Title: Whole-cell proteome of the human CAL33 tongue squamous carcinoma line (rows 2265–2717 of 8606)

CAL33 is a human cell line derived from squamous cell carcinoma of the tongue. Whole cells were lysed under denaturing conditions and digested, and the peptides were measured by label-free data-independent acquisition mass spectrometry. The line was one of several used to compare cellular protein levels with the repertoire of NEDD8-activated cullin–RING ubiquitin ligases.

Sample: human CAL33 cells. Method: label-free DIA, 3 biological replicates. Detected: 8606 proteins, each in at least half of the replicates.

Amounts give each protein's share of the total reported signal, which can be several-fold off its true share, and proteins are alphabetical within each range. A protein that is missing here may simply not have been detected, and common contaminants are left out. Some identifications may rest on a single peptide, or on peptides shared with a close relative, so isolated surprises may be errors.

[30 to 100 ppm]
Gene	Accession	Protein name
AAAS	Q9NRG9	Aladin
AAMP	Q13685	Angio-associated migratory cell protein
ABHD11	Q8NFV4	sn-1-specific diacylglycerol lipase ABHD11
ACOT13	Q9NPJ3	Acyl-coenzyme A thioesterase 13
ACOT9	Q9Y305	Acyl-coenzyme A thioesterase 9, mitochondrial
ADD1	P35611	Alpha-adducin
ADD2	P35612	Beta-adducin
AFDN	P55196	Afadin
AHCYL1	O43865	S-adenosylhomocysteine hydrolase-like protein 1
AHR	P35869	Aryl hydrocarbon receptor
AKAP8L	Q9ULX6	A-kinase anchor protein 8-like
ALDH3A1	P30838	Aldehyde dehydrogenase, dimeric NADP-preferring
ALDH9A1	P49189	4-trimethylaminobutyraldehyde dehydrogenase
ALG1	Q9BT22	Chitobiosyldiphosphodolichol beta-mannosyltransferase
AMFR	Q9UKV5	E3 ubiquitin-protein ligase AMFR
ANAPC4	Q9UJX5	Anaphase-promoting complex subunit 4
ANKRD17	O75179	Ankyrin repeat domain-containing protein 17
AP1AR	Q63HQ0	AP-1 complex-associated regulatory protein
APLP2	Q06481	Amyloid beta precursor like protein 2
APOE	P02649	Apolipoprotein E
APOO	Q9BUR5	MICOS complex subunit MIC26
AQR	O60306	RNA helicase aquarius
ARAP2	Q8WZ64	Arf-GAP with Rho-GAP domain, ANK repeat and PH domain-containing protein 2
ARF6	P62330	ADP-ribosylation factor 6
ARFGEF2	Q9Y6D5	Brefeldin A-inhibited guanine nucleotide-exchange protein 2
ARHGEF1	M0QZR4	Rho guanine nucleotide exchange factor 1
ARHGEF16	Q5VV41	Rho guanine nucleotide exchange factor 16
ARMT1	Q9H993	Damage-control phosphatase ARMT1
ARPC1A	Q92747	Actin-related protein 2/3 complex subunit 1A
ASCC3	Q8N3C0	Activating signal cointegrator 1 complex subunit 3
ATP5F1E	P56381	ATP synthase F(1) complex subunit epsilon, mitochondrial
ATP5PF	P18859	ATP synthase peripheral stalk subunit F6, mitochondrial
ATP6V0A1	Q93050	V-type proton ATPase 116 kDa subunit a 1
ATP6V1G1	O75348	V-type proton ATPase subunit G 1
ATRAID	Q6UW56	All-trans retinoic acid-induced differentiation factor
BAX	Q07812	Apoptosis regulator BAX
BCAS2	O75934	Pre-mRNA-splicing factor SPF27
BLMH	Q13867	Bleomycin hydrolase
BUD23	O43709	18S rRNA (guanine-N(7))-methyltransferase
C8orf33	Q9H7E9	UPF0488 protein C8orf33
CASP6	P55212	Caspase-6
CASP7	P55210	Caspase-7
CCDC124	Q96CT7	Coiled-coil domain-containing protein 124
CCZ1B/CCZ1	P86790	Vacuolar fusion protein CCZ1 homolog B
CD2AP	Q9Y5K6	CD2-associated protein
CD58	P19256	Lymphocyte function-associated antigen 3
CDC73	Q6P1J9	Parafibromin
CDH3	P22223	Cadherin-3
CDK6	Q00534	Cyclin-dependent kinase 6
CDYL	Q9Y232	Chromodomain Y-like protein
CEBPZ	Q03701	CCAAT/enhancer-binding protein zeta
CERS2	Q96G23	Ceramide synthase 2
CLASP1	Q7Z460	CLIP-associating protein 1
CLASP2	O75122	CLIP-associating protein 2
CNOT2	Q9NZN8	CCR4-NOT transcription complex subunit 2
CNOT3	O75175	CCR4-NOT transcription complex subunit 3
CNOT8	Q9UFF9	CCR4-NOT transcription complex subunit 8
COMMD1	Q8N668	COMM domain-containing protein 1
COMMD2	Q86X83	COMM domain-containing protein 2
COPG2	Q9UBF2	Coatomer subunit gamma-2
COPS7A	Q9UBW8	COP9 signalosome complex subunit 7a
COPS7B	Q9H9Q2	COP9 signalosome complex subunit 7b
CORO7	P57737	Coronin-7
COX20	Q5RI15	Cytochrome c oxidase assembly protein COX20, mitochondrial
COX8A	P10176	Cytochrome c oxidase subunit 8A, mitochondrial
CPA1	P15085	Carboxypeptidase A1
CPD	O75976	Carboxypeptidase D
CPT2	P23786	Carnitine O-palmitoyltransferase 2, mitochondrial
CRABP2	P29373	Cellular retinoic acid-binding protein 2
CREG1	O75629	Protein CREG1
CRYZ	Q08257	Quinone oxidoreductase
CRYZL1	O95825	Quinone oxidoreductase-like protein 1
CSK	P41240	Tyrosine-protein kinase CSK
CSNK1D	P48730	Casein kinase I isoform delta
CTSA	P10619	Lysosomal protective protein
CWC15	Q9P013	Spliceosome-associated protein CWC15 homolog
CWF19L1	Q69YN2	CWF19-like protein 1
CZIB	Q9NWV4	CXXC motif containing zinc binding protein
DAG1	Q14118	Dystroglycan 1
DBR1	Q9UK59	Lariat debranching enzyme
DBT	P11182	Lipoamide acyltransferase component of branched-chain alpha-keto acid dehydrogenase complex, mitochondrial
DCTN3	O75935	Dynactin subunit 3
DDX24	Q9GZR7	ATP-dependent RNA helicase DDX24
DDX3Y	O15523	ATP-dependent RNA helicase DDX3Y
DDX49	Q9Y6V7	Probable ATP-dependent RNA helicase DDX49
DDX52	Q9Y2R4	Probable ATP-dependent RNA helicase DDX52
DHFR	P00374	Dihydrofolate reductase
DHX36	Q9H2U1	ATP-dependent DNA/RNA helicase DHX36
DIP2B	Q9P265	Disco-interacting protein 2 homolog B
DKK3	Q9UBP4	Dickkopf-related protein 3
DNAJB12	Q9NXW2	DnaJ homolog subfamily B member 12
DNAJC19	Q96DA6	Mitochondrial import inner membrane translocase subunit TIM14
DNAJC3	Q13217	DnaJ homolog subfamily C member 3
DOCK9	Q9BZ29	Dedicator of cytokinesis protein 9
DTD1	Q8TEA8	D-aminoacyl-tRNA deacylase 1
DYM	Q7RTS9	Dymeclin
ECHDC1	Q9NTX5	Ethylmalonyl-CoA decarboxylase
EIF2B3	Q9NR50	Translation initiation factor eIF2B subunit gamma
EIF2B5	Q13144	Translation initiation factor eIF2B subunit epsilon
EIF4E2	O60573	Eukaryotic translation initiation factor 4E type 2
EMC2	Q15006	ER membrane protein complex subunit 2
EMC7	Q9NPA0	Endoplasmic reticulum membrane protein complex subunit 7
EMC8	O43402	ER membrane protein complex subunit 8
ENDOD1	O94919	Endonuclease domain-containing 1 protein
EPS15	P42566	Epidermal growth factor receptor substrate 15
EPS15L1	Q9UBC2	Epidermal growth factor receptor substrate 15-like 1
ERLIN1	O75477	Erlin-1
ERLIN2	O94905	Erlin-2
EXOC4	Q96A65	Exocyst complex component 4
FAF1	Q9UNN5	FAS-associated factor 1
FAHD1	Q6P587	Oxaloacetate tautomerase FAHD1, mitochondrial
FAM107B	Q9H098	Protein FAM107B
FAM199X	Q6PEV8	Protein FAM199X
FBXO7	Q9Y3I1	F-box only protein 7
FGD3	Q5JSP0	FYVE, RhoGEF and PH domain-containing protein 3
FIS1	Q9Y3D6	Mitochondrial fission 1 protein
FKBP15	Q5T1M5	FK506-binding protein 15
FKBP9	O95302	Peptidyl-prolyl cis-trans isomerase FKBP9
FLAD1	Q8NFF5	FAD synthase
FNDC3B	Q53EP0	Fibronectin type III domain-containing protein 3B
FNTA	P49354	Protein farnesyltransferase/geranylgeranyltransferase type-1 subunit alpha
GADD45GIP1	Q8TAE8	Large ribosomal subunit protein mL64
GATAD2B	Q8WXI9	Transcriptional repressor p66-beta
GBA1	P04062	Lysosomal acid glucosylceramidase
GBF1	Q92538	Golgi-specific brefeldin A-resistance guanine nucleotide exchange factor 1
GDI1	P31150	Rab GDP dissociation inhibitor alpha
GINS2	Q9Y248	DNA replication complex GINS protein PSF2
GMPR2	Q9P2T1	GMP reductase 2
GNAS	P63092	Guanine nucleotide-binding protein G(s) subunit alpha isoforms short
GNG12	Q9UBI6	Guanine nucleotide-binding protein G(I)/G(S)/G(O) subunit gamma-12
GNG5	P63218	Guanine nucleotide-binding protein G(I)/G(S)/G(O) subunit gamma-5
GNL2	Q13823	Nucleolar GTP-binding protein 2
GOLGA5	Q8TBA6	Golgin subfamily A member 5
GOLGB1	Q14789	Golgin subfamily B member 1
GOSR1	O95249	Golgi SNAP receptor complex member 1
GPD2	P43304	Glycerol-3-phosphate dehydrogenase, mitochondrial
GPKOW	Q92917	G-patch domain and KOW motifs-containing protein
GTPBP1	O00178	GTP-binding protein 1
HCCS	P53701	Holocytochrome c-type synthase
HDDC2	Q7Z4H3	5'-deoxynucleotidase HDDC2
HEBP1	Q9NRV9	Heme-binding protein 1
HECTD1	Q9ULT8	E3 ubiquitin-protein ligase HECTD1
HERC4	Q5GLZ8	Probable E3 ubiquitin-protein ligase HERC4
HEXIM1	O94992	Protein HEXIM1
HGS	O14964	Hepatocyte growth factor-regulated tyrosine kinase substrate
HINT2	Q9BX68	Adenosine 5'-monophosphoramidase HINT2
HMCES	Q96FZ2	Abasic site processing protein HMCES
IFT25	Q9Y547	Intraflagellar transport protein 25 homolog
IFT27	Q9BW83	Intraflagellar transport protein 27 homolog
IMP4	Q96G21	U3 small nucleolar ribonucleoprotein protein IMP4
IMPA2	O14732	Inositol monophosphatase 2
INTS2	Q9H0H0	Integrator complex subunit 2
INTS9	Q9NV88	Integrator complex subunit 9
IREB2	P48200	Iron-responsive element-binding protein 2
IRF2	P14316	Interferon regulatory factor 2
IRF2BP2	Q7Z5L9	Interferon regulatory factor 2-binding protein 2
ISOC1	Q96CN7	Isochorismatase domain-containing protein 1
ITPK1	Q13572	Inositol-tetrakisphosphate 1-kinase
IVD	P26440	Isovaleryl-CoA dehydrogenase, mitochondrial
IWS1	Q96ST2	Protein IWS1 homolog
JMJD6	Q6NYC1	Bifunctional arginine demethylase and lysyl-hydroxylase JMJD6
KDM1A	O60341	Lysine-specific histone demethylase 1A
KDM3B	Q7LBC6	Lysine-specific demethylase 3B
KGD4	P82909	Alpha-ketoglutarate dehydrogenase component 4
KIAA1671	Q9BY89	Uncharacterized protein KIAA1671
KIF11	P52732	Kinesin-like protein KIF11
KIF1A	Q12756	Kinesin-like protein KIF1A
KRAS	P01116	GTPase KRas
KTI12	Q96EK9	Protein KTI12 homolog
LACTB2	Q53H82	Endoribonuclease LACTB2
LAMTOR1	Q6IAA8	Ragulator complex protein LAMTOR1
LARP4	Q71RC2	La-related protein 4
LEO1	Q8WVC0	RNA polymerase-associated protein LEO1
LGALSL	Q3ZCW2	Galectin-related protein
LIG1	P18858	DNA ligase 1
LMCD1	Q9NZU5	LIM and cysteine-rich domains protein 1
LPXN	O60711	Leupaxin
LRRC40	Q9H9A6	Leucine-rich repeat-containing protein 40
LRRC41	Q15345	Leucine-rich repeat-containing protein 41
LSG1	Q9H089	Large subunit GTPase 1 homolog
LSM1	O15116	U6 snRNA-associated Sm-like protein LSm1
LYPD3	O95274	Ly6/PLAUR domain-containing protein 3
LZIC	Q8WZA0	Protein LZIC
M6PR	P20645	Cation-dependent mannose-6-phosphate receptor
MAD2L1	Q13257	Mitotic spindle assembly checkpoint protein MAD2A
MAN2A1	Q16706	Alpha-mannosidase 2
MAPK3	P27361	Mitogen-activated protein kinase 3
MARK2	E9PC69	Non-specific serine/threonine protein kinase
MBOAT7	Q96N66	Membrane-bound acylglycerophosphatidylinositol O-acyltransferase MBOAT7
MCCC2	Q9HCC0	Methylcrotonoyl-CoA carboxylase beta chain, mitochondrial
MCMBP	Q9BTE3	Mini-chromosome maintenance complex-binding protein
MED15	Q96RN5	Mediator of RNA polymerase II transcription subunit 15
MEPCE	Q7L2J0	7SK snRNA methylphosphate capping enzyme
METTL1	Q9UBP6	tRNA (guanine-N(7)-)-methyltransferase
MFAP1	P55081	Microfibrillar-associated protein 1
MFF	Q9GZY8	Mitochondrial fission factor
MFN1	Q8IWA4	Mitofusin-1
MFN2	O95140	Mitofusin-2
MGME1	Q9BQP7	Mitochondrial genome maintenance exonuclease 1
MIA3	Q5JRA6	Transport and Golgi organization protein 1 homolog
MIDEAS	A0A1C7CYX1	Mitotic deacetylase-associated SANT domain protein
MIEN1	Q9BRT3	Migration and invasion enhancer 1
MKKS	Q9HB66	Alternative protein MKKS
MMS19	Q96T76	MMS19 nucleotide excision repair protein homolog
MORF4L1	Q9UBU8	Mortality factor 4-like protein 1
MORF4L2	Q15014	Mortality factor 4-like protein 2
MPG	P29372	DNA-3-methyladenine glycosylase
MPZL1	O95297	Myelin protein zero-like protein 1
MRFAP1	Q9Y605	MORF4 family-associated protein 1
MRPL1	Q9BYD6	Large ribosomal subunit protein uL1m
MRPL22	Q9NWU5	Large ribosomal subunit protein uL22m
MRPL24	Q96A35	Large ribosomal subunit protein uL24m
MRPL32	Q9BYC8	Large ribosomal subunit protein bL32m
MRPL40	Q9NQ50	Large ribosomal subunit protein mL40
MRPL41	Q8IXM3	Large ribosomal subunit protein mL41
MRPL49	Q13405	Large ribosomal subunit protein mL49
MRPL57	Q9BQC6	Large ribosomal subunit protein mL63
MRPL9	Q9BYD2	Large ribosomal subunit protein bL9m
MRPS16	Q9Y3D3	Small ribosomal subunit protein bS16m
MRPS22	P82650	Small ribosomal subunit protein mS22
MRPS25	P82663	Small ribosomal subunit protein mS25
MRPS26	Q9BYN8	Small ribosomal subunit protein mS26
MRPS31	Q92665	Small ribosomal subunit protein mS31
MRPS5	P82675	Small ribosomal subunit protein uS5m
MRPS6	P82932	Small ribosomal subunit protein bS6m
MSH2	P43246	DNA mismatch repair protein Msh2
MSI2	Q96DH6	RNA-binding protein Musashi homolog 2
MT-ND3	P03897	NADH-ubiquinone oxidoreductase chain 3
MTA1	Q13330	Metastasis-associated protein MTA1
MTMR3	Q13615	Phosphatidylinositol-3,5-bisphosphate 3-phosphatase MTMR3
MYDGF	Q969H8	Myeloid-derived growth factor
MYH11	P35749	Myosin-11
NAA25	Q14CX7	N-alpha-acetyltransferase 25, NatB auxiliary subunit
NAB2	Q15742	NGFI-A-binding protein 2
NACC1	Q96RE7	Nucleus accumbens-associated protein 1
NAE1	Q13564	NEDD8-activating enzyme E1 regulatory subunit
NAGK	Q9UJ70	N-acetyl-D-glucosamine kinase
NCK1	P16333	SH2/SH3 adapter protein NCK1
NCSTN	Q92542	Nicastrin
NDUFA13	Q9P0J0	NADH dehydrogenase [ubiquinone] 1 alpha subcomplex subunit 13
NDUFAF4	Q9P032	NADH dehydrogenase [ubiquinone] 1 alpha subcomplex assembly factor 4
NDUFB11	Q9NX14	NADH dehydrogenase [ubiquinone] 1 beta subcomplex subunit 11, mitochondrial
NDUFB4	O95168	NADH dehydrogenase [ubiquinone] 1 beta subcomplex subunit 4
NDUFB6	O95139	NADH dehydrogenase [ubiquinone] 1 beta subcomplex subunit 6
NDUFB9	Q9Y6M9	NADH dehydrogenase [ubiquinone] 1 beta subcomplex subunit 9
NDUFS2	O75306	NADH dehydrogenase [ubiquinone] iron-sulfur protein 2, mitochondrial
NDUFS6	O75380	NADH dehydrogenase [ubiquinone] iron-sulfur protein 6, mitochondrial
NDUFV2	P19404	NADH dehydrogenase [ubiquinone] flavoprotein 2, mitochondrial
NECAP1	Q8NC96	Adaptin ear-binding coat-associated protein 1
NEDD4	P46934	E3 ubiquitin-protein ligase NEDD4
NEPRO	Q6NW34	Nucleolus and neural progenitor protein
NFYC	Q5T6K5	Nuclear transcription factor Y subunit gamma
NHLRC2	Q8NBF2	NHL repeat-containing protein 2
NIP7	Q9Y221	60S ribosome subunit biogenesis protein NIP7 homolog
NLN	Q9BYT8	Neurolysin, mitochondrial
NOB1	Q9ULX3	RNA-binding protein NOB1
NOL10	Q9BSC4	Nucleolar protein 10
NOL9	Q5SY16	Polynucleotide 5'-hydroxyl-kinase NOL9
NOP16	Q9Y3C1	Nucleolar protein 16
NOP53	Q9NZM5	Ribosome biogenesis protein NOP53
NR2C2AP	Q86WQ0	Nuclear receptor 2C2-associated protein
NR3C1	P04150	Glucocorticoid receptor
NUDCD3	Q8IVD9	NudC domain-containing protein 3
NUDT16L1	Q9BRJ7	Tudor-interacting repair regulator protein
NUP214	P35658	Nuclear pore complex protein Nup214
NUP85	Q9BW27	Nuclear pore complex protein Nup85
NXN	Q6DKJ4	Nucleoredoxin
OAS3	Q9Y6K5	2'-5'-oligoadenylate synthase 3
OCIAD2	Q56VL3	OCIA domain-containing protein 2
OCLN	Q16625	Occludin
OGA	O60502	Protein O-GlcNAcase
OGFOD1	Q8N543	Prolyl 3-hydroxylase OGFOD1
OSGEP	Q9NPF4	tRNA N6-adenosine threonylcarbamoyltransferase
OVCA2	Q8WZ82	Esterase OVCA2
PALS2	Q9NZW5	Protein PALS2
PDLIM4	P50479	PDZ and LIM domain protein 4
PDS5B	Q9NTI5	Sister chromatid cohesion protein PDS5 homolog B
PGK2	P07205	Phosphoglycerate kinase 2
PHAX	Q9H814	Phosphorylated adapter RNA export protein
PHF2	O75151	Lysine-specific demethylase PHF2
PHRF1	Q9P1Y6	PHD and RING finger domain-containing protein 1
PICALM	Q13492	Phosphatidylinositol-binding clathrin assembly protein
PIN4	Q9Y237	Peptidyl-prolyl cis-trans isomerase NIMA-interacting 4
PIP4K2C	Q8TBX8	Phosphatidylinositol 5-phosphate 4-kinase type-2 gamma
PKP1	Q13835	Plakophilin-1
PLEKHA1	Q9HB21	Pleckstrin homology domain-containing family A member 1
PLEKHF2	Q9H8W4	Pleckstrin homology domain-containing family F member 2
PLS1	Q14651	Plastin-1
PNO1	Q9NRX1	RNA-binding protein PNO1
POFUT1	Q9H488	GDP-fucose protein O-fucosyltransferase 1
POLD2	P49005	DNA polymerase delta subunit 2
POLR1A	O95602	DNA-directed RNA polymerase I subunit RPA1
POLRMT	O00411	DNA-directed RNA polymerase, mitochondrial
PPM1F	P49593	Protein phosphatase 1F
PPP1R10	Q96QC0	Serine/threonine-protein phosphatase 1 regulatory subunit 10
PPP1R12A	O14974	Protein phosphatase 1 regulatory subunit 12A
PPP2CA	P67775	Serine/threonine-protein phosphatase 2A catalytic subunit alpha isoform
PPP2R1B	P30154	Serine/threonine-protein phosphatase 2A 65 kDa regulatory subunit A beta isoform
PPP6R3	Q5H9R7	Serine/threonine-protein phosphatase 6 regulatory subunit 3
PRKACB	P22694	cAMP-dependent protein kinase catalytic subunit beta
PRPH	P41219	Peripherin
PSMD14	O00487	26S proteasome non-ATPase regulatory subunit 14
PSMG3	Q9BT73	Proteasome assembly chaperone 3
PTGR1	Q14914	Prostaglandin reductase 1
PUS1	Q9Y606	Pseudouridylate synthase 1 homolog
PYCARD	Q9ULZ3	Apoptosis-associated speck-like protein containing a CARD
QKI	Q96PU8	KH domain-containing RNA-binding protein QKI
QTRT1	Q9BXR0	Queuine tRNA-ribosyltransferase catalytic subunit 1
RAB31	Q13636	Ras-related protein Rab-31
RAB35	Q15286	Ras-related protein Rab-35
RAB3GAP2	Q9H2M9	Rab3 GTPase-activating protein non-catalytic subunit
RAB43	Q86YS6	Ras-related protein Rab-43
RAB8A	P61006	Ras-related protein Rab-8A
RABL6	Q3YEC7	Rab-like protein 6
RAC1	P63000	Ras-related C3 botulinum toxin substrate 1
RACGAP1	Q9H0H5	Rac GTPase-activating protein 1
RAP2B	P61225	Ras-related protein Rap-2b
RASAL2	Q9UJF2	Ras GTPase-activating protein nGAP
RBBP5	Q15291	Retinoblastoma-binding protein 5
RBFOX2	O43251	RNA binding protein fox-1 homolog 2
RBM10	P98175	RNA-binding protein 10
RBM15	Q96T37	RNA-binding protein 15
RBX1	P62877	E3 ubiquitin-protein ligase RBX1
REEP5	Q00765	Receptor expression-enhancing protein 5
RFC3	P40938	Replication factor C subunit 3
RIGI	O95786	Antiviral innate immune response receptor RIG-I
RNASEH2A	O75792	Ribonuclease H2 subunit A
RNF149	Q8NC42	E3 ubiquitin-protein ligase RNF149
RNF20	Q5VTR2	E3 ubiquitin-protein ligase BRE1A
RNF25	Q96BH1	E3 ubiquitin-protein ligase RNF25
ROCK2	O75116	Rho-associated protein kinase 2
ROMO1	P60602	Reactive oxygen species modulator 1
RPA1	P27694	Replication protein A 70 kDa DNA-binding subunit
RPP38	P78345	Ribonuclease P protein subunit p38
RPS6KA4	O75676	Ribosomal protein S6 kinase alpha-4
RPUSD1	Q9UJJ7	RNA pseudouridylate synthase domain-containing protein 1
RRP1B	Q14684	Ribosomal RNA processing protein 1 homolog B
RSL24D1	Q9UHA3	Probable ribosome biogenesis protein RLP24
RTF2	Q9BY42	Replication termination factor 2
SAP30BP	Q9UHR5	SAP30-binding protein
SARS2	Q9NP81	Serine--tRNA ligase, mitochondrial
SART3	A0A499FI31	Squamous cell carcinoma antigen recognized by T-cells 3
SCAMP2	O15127	Secretory carrier-associated membrane protein 2
SCD	O00767	Stearoyl-CoA desaturase
SCN2A	Q99250	Sodium channel protein type 2 subunit alpha
SDC4	P31431	Syndecan-4
SDF4	Q9BRK5	45 kDa calcium-binding protein
SEC14L2	O76054	SEC14-like protein 2
SEC22B	O75396	Vesicle-trafficking protein SEC22b
SELENOT	P62341	Thioredoxin reductase-like selenoprotein T
SENP3	Q9H4L4	Sentrin-specific protease 3
SETD3	Q86TU7	Actin-histidine N-methyltransferase
SHMT1	P34896	Serine hydroxymethyltransferase, cytosolic
SHTN1	A0MZ66	Shootin-1
SIL1	Q9H173	Nucleotide exchange factor SIL1
SLC25A13	Q9UJS0	Electrogenic aspartate/glutamate antiporter SLC25A13, mitochondrial
SLC25A17	O43808	Peroxisomal membrane protein PMP34
SLC25A4	P12235	ADP/ATP translocase 1
SLC33A1	O00400	Acetyl-coenzyme A transporter 1
SLC35B2	Q8TB61	Adenosine 3'-phospho 5'-phosphosulfate transporter 1
SLC38A2	Q96QD8	Sodium-coupled neutral amino acid symporter 2
SLC49A4	Q96SL1	Solute carrier family 49 member 4
SLX9	Q9NSI2	Ribosome biogenesis protein SLX9 homolog
SMAD1	Q15797	Mothers against decapentaplegic homolog 1
SNCA	P37840	Alpha-synuclein
SNTB2	Q13425	Beta-2-syntrophin
SNX2	O60749	Sorting nexin-2
SNX6	Q9UNH7	Sorting nexin-6
SORBS3	O60504	Vinexin
SPART	Q8N0X7	Spartin
SPATS2L	Q9NUQ6	SPATS2-like protein
SPIN1	Q9Y657	Spindlin-1
SPR	P35270	Sepiapterin reductase
SRC	P12931	Proto-oncogene tyrosine-protein kinase Src
SREK1	Q8WXA9	Splicing regulatory glutamine/lysine-rich protein 1
SRSF4	Q08170	Serine/arginine-rich splicing factor 4
ST7	Q9NRC1	Suppressor of tumorigenicity 7 protein
STAM	Q92783	Signal transducing adapter molecule 1
STK39	Q9UEW8	STE20/SPS1-related proline-alanine-rich protein kinase
STRN	O43815	Striatin
STRN3	Q13033	Striatin-3
STX5	Q13190	Syntaxin-5
STX7	O15400	Syntaxin-7
SUPT4H1	P63272	Transcription elongation factor SPT4
SUPV3L1	Q8IYB8	ATP-dependent RNA helicase SUPV3L1, mitochondrial
SWAP70	Q9UH65	Switch-associated protein 70
SYNJ2BP	P57105	Synaptojanin-2-binding protein
SYNM	O15061	Synemin
TAP1	Q03518	Antigen peptide transporter 1
TAPBP	O15533	Tapasin
TBCD	Q9BTW9	Tubulin-specific chaperone D
TBL3	Q12788	Transducin beta-like protein 3
THOC6	Q86W42	THO complex subunit 6
TIMM8A	O60220	Mitochondrial import inner membrane translocase subunit Tim8 A
TLE4	Q04727	Transducin-like enhancer protein 4
TMED1	Q13445	Transmembrane emp24 domain-containing protein 1
TMED2	Q15363	Transmembrane emp24 domain-containing protein 2
TMEM126A	Q9H061	Transmembrane protein 126A
TMEM135	Q86UB9	Transmembrane protein 135
TMEM165	Q9HC07	Putative divalent cation/proton antiporter TMEM165
TMEM256	Q8N2U0	Transmembrane protein 256
TMEM63B	Q5T3F8	Mechanosensitive cation channel TMEM63B
TNPO3	Q9Y5L0	Transportin-3
TOLLIP	Q9H0E2	Toll-interacting protein
TOM1L2	Q6ZVM7	TOM1-like protein 2
TOR1AIP2	Q8NFQ8	Torsin-1A-interacting protein 2
TOX4	O94842	TOX high mobility group box family member 4
TPP2	P29144	Tripeptidyl-peptidase 2
TPX2	Q9ULW0	Targeting protein for Xklp2
TRAF2	Q12933	TNF receptor-associated factor 2
TRAFD1	O14545	TRAF-type zinc finger domain-containing protein 1
TRAM1	Q15629	Translocating chain-associated membrane protein 1
TRAPPC5	Q8IUR0	Trafficking protein particle complex subunit 5
TRIM29	Q14134	Tripartite motif-containing protein 29
TRIP13	Q15645	Pachytene checkpoint protein 2 homolog
TRMT10C	Q7L0Y3	tRNA methyltransferase 10 homolog C
TRMT61A	Q96FX7	tRNA (adenine(58)-N(1))-methyltransferase catalytic subunit TRMT61A
TSNAX	Q99598	Translin-associated protein X
TST	Q16762	Thiosulfate sulfurtransferase
TWF2	Q6IBS0	Twinfilin-2
TXN2	Q99757	Thioredoxin, mitochondrial
UBAP1	Q9NZ09	Ubiquitin-associated protein 1
UBAP2	Q5T6F2	Ubiquitin-associated protein 2
UBE2O	Q9C0C9	(E3-independent) E2 ubiquitin-conjugating enzyme
UBE2Q1	Q7Z7E8	Ubiquitin-conjugating enzyme E2 Q1
UBE2S	Q16763	Ubiquitin-conjugating enzyme E2 S
UGT1A6	P19224	UDP-glucuronosyltransferase 1A6
UPF2	Q9HAU5	Regulator of nonsense transcripts 2
UQCR10	Q9UDW1	Cytochrome b-c1 complex subunit 9
URB1	O60287	Nucleolar pre-ribosomal-associated protein 1
URI1	O94763	Unconventional prefoldin RPB5 interactor 1
USP39	Q53GS9	Ubiquitin carboxyl-terminal hydrolase 39
USP40	Q9NVE5	Ubiquitin carboxyl-terminal hydrolase 40
UTP14A	Q9BVJ6	U3 small nucleolar RNA-associated protein 14 homolog A
UTP15	Q8TED0	U3 small nucleolar RNA-associated protein 15 homolog
UTP20	O75691	Small subunit processome component 20 homolog
VPS25	Q9BRG1	Vacuolar protein-sorting-associated protein 25
VPS4A	Q9UN37	Vacuolar protein sorting-associated protein 4A
WDR3	Q9UNX4	WD repeat-containing protein 3
WDR46	O15213	WD repeat-containing protein 46
WIPI2	Q9Y4P8	WD repeat domain phosphoinositide-interacting protein 2
XPNPEP3	Q9NQH7	Xaa-Pro aminopeptidase 3
XPO5	Q9HAV4	Exportin-5
YARS2	Q9Y2Z4	Tyrosine--tRNA ligase, mitochondrial
YES1	P07947	Tyrosine-protein kinase Yes
YTHDF2	Q9Y5A9	YTH domain-containing family protein 2
ZC3H4	Q9UPT8	Zinc finger CCCH domain-containing protein 4
ZFPL1	O95159	Zinc finger protein-like 1
ZNF184	Q99676	Zinc finger protein 184
ZNF185	O15231	Zinc finger protein 185
ZNF346	B7Z6Q2	Zinc finger protein 346
ZNRD2	O60232	Protein ZNRD2
ZPR1	O75312	Zinc finger protein ZPR1